# Caenorhabditis elegans gst-41 (Glutathione S-Transferase)

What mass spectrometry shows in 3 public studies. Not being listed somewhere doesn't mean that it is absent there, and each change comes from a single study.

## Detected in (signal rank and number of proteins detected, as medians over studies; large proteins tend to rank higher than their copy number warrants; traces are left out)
* dauer larva  no. 1100 of 3100 (1 study)

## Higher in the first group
* ufd-3 mutant vs wild type, in whole Caenorhabditis elegans worms: 1.6× (n=3)
* added Sip1 vs no added chaperone, in insoluble fraction of lysate from non-synchronized hsp-17 deletion Caenorhabditis elegans heated at 37 °C: 4.6× (n=4)

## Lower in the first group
* L3 larvae (exiting dauer) vs dauer larvae, in whole daf-2(e1370) mutant Caenorhabditis elegans larvae: 83× (n=3)